## Plasmodium falciparum PF3D7_1410800 – Ankyrin-repeat protein, putative

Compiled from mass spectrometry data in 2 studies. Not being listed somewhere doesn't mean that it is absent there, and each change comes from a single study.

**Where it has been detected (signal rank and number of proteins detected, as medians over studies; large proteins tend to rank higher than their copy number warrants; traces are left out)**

• stage V gametocytes	rank 890 of 2300 (1 study)
• cultured cells	rank 1800 of 4200 (1 study)

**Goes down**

• Plasmodium falciparum parasites in cultured human red blood cells, whole cell lysate | GID1 knockout vs wild type | 1.6-fold (n=5)
• Plasmodium falciparum parasites in cultured human red blood cells, whole cell lysate | GID2 knockout vs wild type | 1.9-fold (n=5)